Protein content of human pluripotent stem cell-derived neurons (control line) (rows 1–225 of 4065)

Human pluripotent stem cells were differentiated in culture into neurons and analysed whole by label-free proteomics. These control neurons carry a normal FMR1 gene and serve as the reference for a fragile X syndrome model. Fragile X syndrome results from loss of FMRP, an RNA-binding protein that regulates translation at synapses.

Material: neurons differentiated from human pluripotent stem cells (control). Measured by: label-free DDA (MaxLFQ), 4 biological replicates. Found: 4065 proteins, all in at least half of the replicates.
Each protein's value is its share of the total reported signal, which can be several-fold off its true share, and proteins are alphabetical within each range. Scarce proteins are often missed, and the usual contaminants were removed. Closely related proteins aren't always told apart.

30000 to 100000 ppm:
gene_name	description
TUBB2B	Tubulin beta-2B chain

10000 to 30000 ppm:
symbol	name
ACTG1	Actin, cytoplasmic 2
CRABP1	Cellular retinoic acid-binding protein 1
GAPDH	Glyceraldehyde-3-phosphate dehydrogenase
H2AC20/H2AC18	Histone H2A type 2-C
H2BC21/H2BC11	Histone H2B type 2-E
MAP1B	Microtubule-associated protein 1B
TUBA1A	Tubulin alpha-1A chain

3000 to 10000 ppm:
gene_name	description
BASP1	Brain acid soluble protein 1
CFL1	Cofilin-1
CKB	Creatine kinase B-type
CRMP1	Dihydropyrimidinase-related protein 1
DBN1	Drebrin
DPYSL2	Dihydropyrimidinase-related protein 2
DPYSL3	Dihydropyrimidinase-related protein 3
DPYSL5	Dihydropyrimidinase-related protein 5
DYNC1H1	Cytoplasmic dynein 1 heavy chain 1
EEF1A1/EEF1A1P5	Elongation factor 1-alpha 1
ENO1	Alpha-enolase
FASN	Fatty acid synthase
FLNA	Filamin-A
FLNC	Filamin-C
GAP43	Neuromodulin
H1-2	Histone H1.2
H2BC4/H2BC12L/H2BC12	Histone H2B type 1-C/E/F/G/I
H4C1	Histone H4
HMGB1/HMGB1P1	High mobility group protein B1
HNRNPA1/HNRNPA1L2	Heterogeneous nuclear ribonucleoprotein A1
HNRNPA2B1	Heterogeneous nuclear ribonucleoproteins A2/B1
HNRNPA3	Heterogeneous nuclear ribonucleoprotein A3
HNRNPD	Heterogeneous nuclear ribonucleoprotein D0
HNRNPH1	Heterogeneous nuclear ribonucleoprotein H
HNRNPK	Heterogeneous nuclear ribonucleoprotein K
HNRNPM	Heterogeneous nuclear ribonucleoprotein M
HNRNPU	Heterogeneous nuclear ribonucleoprotein U
HSP90AA1	Heat shock protein HSP 90-alpha
HSP90AB1	Heat shock protein HSP 90-beta
HSPA8	Heat shock cognate 71 kDa protein
INA	Alpha-internexin
LDHB	L-lactate dehydrogenase B chain
MAP2	Microtubule-associated protein 2
NCAM1	Neural cell adhesion molecule 1
NEFM	Neurofilament medium polypeptide
PKM	Pyruvate kinase PKM
SPTAN1	Spectrin alpha chain, non-erythrocytic 1
STMN1	Stathmin
TPI1	Triosephosphate isomerase
TUBB3	Tubulin beta-3 chain
TUBB4A	Tubulin beta-4A chain
UBA1	Ubiquitin-like modifier-activating enzyme 1
VIM	Vimentin
YWHAE	14-3-3 protein epsilon
YWHAZ	14-3-3 protein zeta/delta

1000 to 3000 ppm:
symbol	protein_name
ACAT2	Acetyl-CoA acetyltransferase, cytosolic
ACTN4	Alpha-actinin-4
ALDOA	Fructose-bisphosphate aldolase A
ANXA6	Annexin A6
ATP1A3	Sodium/potassium-transporting ATPase subunit alpha-3
ATP5F1A	ATP synthase F(1) complex subunit alpha, mitochondrial
ATP5F1B	ATP synthase F(1) complex subunit beta, mitochondrial
CALM3/CALM2/CALM1	Calmodulin-3
CALR	Calreticulin
CAND1	Cullin-associated NEDD8-dissociated protein 1
CANX	Calnexin
CCT2	T-complex protein 1 subunit beta
CCT3	T-complex protein 1 subunit gamma
CCT4	T-complex protein 1 subunit delta
CCT5	T-complex protein 1 subunit epsilon
CCT6A	T-complex protein 1 subunit zeta
CCT8	T-complex protein 1 subunit theta
CLTC	Clathrin heavy chain 1
DCX	Neuronal migration protein doublecortin
DDAH2	Putative hydrolase DDAH2
DDX1	ATP-dependent RNA helicase DDX1
DDX17	Probable ATP-dependent RNA helicase DDX17
DDX39B	Spliceosome RNA helicase DDX39B
DDX5	Probable ATP-dependent RNA helicase DDX5
DHX9	ATP-dependent RNA helicase A
DPYSL4	Dihydropyrimidinase-related protein 4
EEF2	Elongation factor 2
EIF4A1	Eukaryotic initiation factor 4A-I
ENO2	Gamma-enolase
EZR	Ezrin
FSCN1	Fascin
GANAB	Neutral alpha-glucosidase AB
GDI1	Rab GDP dissociation inhibitor alpha
GDI2	Rab GDP dissociation inhibitor beta
GNAI2	Guanine nucleotide-binding protein G(i) subunit alpha-2
GNB1	Guanine nucleotide-binding protein G(I)/G(S)/G(T) subunit beta-1
H1-10	Histone H1.10
H1-5	Histone H1.5
H2AZ2/H2AZ1	Histone H2A.V
H3C1/H3-4	Histone H3.1
HMGB2	High mobility group protein B2
HMGN2	Non-histone chromosomal protein HMG-17
HNRNPA0	Heterogeneous nuclear ribonucleoprotein A0
HNRNPC	Heterogeneous nuclear ribonucleoproteins C1/C2
HNRNPH3	Heterogeneous nuclear ribonucleoprotein H3
HNRNPL	Heterogeneous nuclear ribonucleoprotein L
HNRNPR	Heterogeneous nuclear ribonucleoprotein R
HSP90B1	Endoplasmin
HSPA1B/HSPA1A	Heat shock 70 kDa protein 1B
HSPA4	Heat shock 70 kDa protein 4
HSPA5	Endoplasmic reticulum chaperone BiP
HSPD1	60 kDa heat shock protein, mitochondrial
IDH1	Isocitrate dehydrogenase [NADP] cytoplasmic
IDH2	Isocitrate dehydrogenase [NADP], mitochondrial
IGF2BP1	Insulin-like growth factor 2 mRNA-binding protein 1
ILF3	Interleukin enhancer-binding factor 3
KHDRBS1	KH domain-containing, RNA-binding, signal transduction-associated protein 1
KIF5C	Kinesin heavy chain isoform 5C
KLC1	Kinesin light chain 1
KPNB1	Importin subunit beta-1
LMNB1	Lamin-B1
MACROH2A1	Core histone macro-H2A.1
MACROH2A2	Core histone macro-H2A.2
MARCKS	Myristoylated alanine-rich C-kinase substrate
MATR3	Matrin-3
MDH2	Malate dehydrogenase, mitochondrial
MYH10	Myosin-10
NASP	Nuclear autoantigenic sperm protein
NCL	Nucleolin
NES	Nestin
NME1	Nucleoside diphosphate kinase A
NONO	Non-POU domain-containing octamer-binding protein
NPM1	Nucleophosmin
NUMA1	Nuclear mitotic apparatus protein 1
P4HB	Protein disulfide-isomerase
PAFAH1B3	Platelet-activating factor acetylhydrolase IB subunit alpha1
PARK7	Parkinson disease protein 7
PARP1	Poly [ADP-ribose] polymerase 1
PDIA3	Protein disulfide-isomerase A3
PDIA4	Protein disulfide-isomerase A4
PEBP1	Phosphatidylethanolamine-binding protein 1
PGAM1	Phosphoglycerate mutase 1
PGD	6-phosphogluconate dehydrogenase, decarboxylating
PGK1	Phosphoglycerate kinase 1
PLEC	Plectin
PPIA	Peptidyl-prolyl cis-trans isomerase A
PPP2R1A	Serine/threonine-protein phosphatase 2A 65 kDa regulatory subunit A alpha isoform
PRDX1	Peroxiredoxin-1
PRDX2	Peroxiredoxin-2
PRKDC	DNA-dependent protein kinase catalytic subunit
PSIP1	PC4 and SFRS1-interacting protein
RAN	GTP-binding nuclear protein Ran
RBMX	RNA-binding motif protein, X chromosome
RPS27A/UBA52/UBB/…	Ubiquitin-ribosomal protein eS31 fusion protein
RPS4X	Small ribosomal subunit protein eS4, X isoform
RTN4	Reticulon-4
SCRN1	Secernin-1
SET/SETSIP	Protein SET
SFPQ	Splicing factor, proline- and glutamine-rich
SOD1	Superoxide dismutase [Cu-Zn]
SPTBN1	Spectrin beta chain, non-erythrocytic 1
SRSF3	Serine/arginine-rich splicing factor 3
STIP1	Stress-induced-phosphoprotein 1
TAGLN3	Transgelin-3
TCP1	T-complex protein 1 subunit alpha
TKT	Transketolase
TMSB4X	Thymosin beta-4
TPM4	Tropomyosin alpha-4 chain
TRIM28	Transcription intermediary factor 1-beta
TUBB	Tubulin beta chain
TUBB8/TUBB8B	Tubulin beta-8 chain
TXN	Thioredoxin
UCHL1	Ubiquitin carboxyl-terminal hydrolase isozyme L1
VAT1	Synaptic vesicle membrane protein VAT-1 homolog
VCP	Transitional endoplasmic reticulum ATPase
XRCC5	X-ray repair cross-complementing protein 5
XRCC6	X-ray repair cross-complementing protein 6
YWHAG	14-3-3 protein gamma
YWHAQ	14-3-3 protein theta

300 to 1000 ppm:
symbol	protein_name
ACO2	Aconitate hydratase, mitochondrial
ANK2	Ankyrin-2
ANP32A	Acidic leucine-rich nuclear phosphoprotein 32 family member A
APEX1	DNA repair nuclease/redox regulator APEX1
CALU	Calumenin
CCT7	T-complex protein 1 subunit eta
CKAP4	Cytoskeleton-associated protein 4
CORO1C	Coronin-1C
CRIP2	Cysteine-rich protein 2
CTNNA1	Catenin alpha-1
DCTN1	Dynactin subunit 1
EEF1D	Elongation factor 1-delta
EEF1G	Elongation factor 1-gamma
EIF5A/EIF5AL1/EIF5A2	Eukaryotic translation initiation factor 5A-1
FUBP1	Far upstream element-binding protein 1
GPI	Glucose-6-phosphate isomerase
GSTP1	Glutathione S-transferase P
H3-7	Histone H3-7
HSPA9	Stress-70 protein, mitochondrial
HYOU1	Hypoxia up-regulated protein 1
ILF2	Interleukin enhancer-binding factor 2
IPO5	Importin-5
KHSRP	Far upstream element-binding protein 2
LMNB2	Lamin-B2
MAP4	Microtubule-associated protein 4
NPEPPS	Puromycin-sensitive aminopeptidase
PAFAH1B2	Platelet-activating factor acetylhydrolase IB subunit alpha2
PCBP1	Poly(rC)-binding protein 1
PFKM	ATP-dependent 6-phosphofructokinase, muscle type
PFN1	Profilin-1
PRDX6	Peroxiredoxin-6
PSMD2	26S proteasome non-ATPase regulatory subunit 2
PTBP1	Polypyrimidine tract-binding protein 1
PTMA	Prothymosin alpha
PTMS	Parathymosin
RBBP4	Histone-binding protein RBBP4
RCN1	Reticulocalbin-1
RPL10A	Large ribosomal subunit protein uL1
RPL3	Large ribosomal subunit protein uL3
RPL6	Large ribosomal subunit protein eL6
RPN1	Dolichyl-diphosphooligosaccharide--protein glycosyltransferase subunit 1
RPS3A	Small ribosomal subunit protein eS1
SEPTIN7	Septin-7
SERBP1	SERPINE1 mRNA-binding protein 1
SERPINH1	Serpin H1
SLC25A6	ADP/ATP translocase 3
SNRNP200	U5 small nuclear ribonucleoprotein 200 kDa helicase
SRSF1	Serine/arginine-rich splicing factor 1
SSB	Lupus La protein
STMN2	Stathmin-2
TOP2B	DNA topoisomerase 2-beta
TUFM	Elongation factor Tu, mitochondrial
VDAC2	Non-selective voltage-gated ion channel VDAC2

Tubulins, actin and microtubule-associated proteins dominate the list, including the neuron-specific beta-3 tubulin, MAP2, MAP1B and the CRMP/DPYSL family of axon guidance mediators. Growth-cone and neurofilament proteins such as GAP43, alpha-internexin and NEFM point to young, still-growing neurons. The cultures also contain vimentin, so not every cell is a mature neuron. The four replicates are cultures from a single stem cell line, not separate individuals.